Title: Gyf (GIGYF family protein Gyf), Drosophila melanogaster

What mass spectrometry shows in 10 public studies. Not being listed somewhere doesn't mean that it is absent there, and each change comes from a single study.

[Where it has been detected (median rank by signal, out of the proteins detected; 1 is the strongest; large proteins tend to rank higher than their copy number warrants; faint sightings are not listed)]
flight muscle  #1100 of 2200 (1 study)
S2R+ cells  #1900 of 4200 (1 study)
testis  #2500 of 5700 (1 study)
prepupa  #3000 of 6900 (1 study)
larva  #2700 of 5100 (2 studies, 2300 to 3100)
head  #2900 of 5800 (2 studies, 2700 to 3100)
whole body  #2900 of 4900 (2 studies, 1500 to 4300)

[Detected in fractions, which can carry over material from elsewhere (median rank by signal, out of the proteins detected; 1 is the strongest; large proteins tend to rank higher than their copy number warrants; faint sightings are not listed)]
ovarian somatic cells, chromatin  #150 of 690 (1 study)

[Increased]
P. entomophila infection (16 h) vs uninfected [dissected guts of adult male Drosophila melanogaster]: 1.5x (n=5)
P. entomophila infection (16 h) vs uninfected [dissected guts of adult female Drosophila melanogaster]: 1.6x (n=5)